== Macaca fascicularis Protein kinase C (PRKCE) [G7PM48] ==

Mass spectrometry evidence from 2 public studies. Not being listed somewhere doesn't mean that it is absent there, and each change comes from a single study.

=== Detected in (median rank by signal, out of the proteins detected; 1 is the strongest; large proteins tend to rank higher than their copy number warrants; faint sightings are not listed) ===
  cerebral cortex: no. 730 of 5300 (1 study)
  spinal cord: no. 1700 of 5200 (1 study)

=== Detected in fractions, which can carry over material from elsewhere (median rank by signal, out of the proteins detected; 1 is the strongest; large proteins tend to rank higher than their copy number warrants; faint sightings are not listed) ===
  cerebral cortex, synaptosomes: no. 1800 of 7900 (1 study)